Rattus norvegicus Gnb3 (Guanine nucleotide-binding protein G(I)/G(S)/G(T) subunit beta-3) [P52287]

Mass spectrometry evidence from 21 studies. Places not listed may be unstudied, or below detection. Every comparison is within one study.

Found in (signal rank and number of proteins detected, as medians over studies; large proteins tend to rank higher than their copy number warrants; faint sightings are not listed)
• retina — no. 140 of 520 (2 studies, 130 to 160)
• frontal cortex — no. 800 of 4800 (1 study)
• heart — no. 1100 of 4100 (10 studies, middle half 880 to 1300)
• right ventricle — no. 1200 of 5300 (1 study)
• left ventricle — no. 1300 of 5400 (1 study)
• spleen — no. 920 of 2600 (1 study)
• heart ventricle — no. 850 of 2100 (1 study)
• heart left ventricle — no. 1200 of 3300 (4 studies, 880 to 1600)
• neurointermediate lobe of pituitary — no. 2400 of 7400 (2 studies, 2200 to 2500)
• right atrium — no. 2500 of 5700 (1 study)
• testis — no. 1800 of 2900 (1 study)
• left atrium — no. 2600 of 5600 (1 study)

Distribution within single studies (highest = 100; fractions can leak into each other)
• left ventricle 100, right ventricle 92, left atrium 20, right atrium 18
• spleen 100, heart 82, liver 35, testis 35

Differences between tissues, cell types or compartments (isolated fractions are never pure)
• left atrium vs left ventricle — heart tissue of rats — 4.6x lower (n=3)
• right atrium vs right ventricle — heart tissue of rats — 4.2x lower (n=3)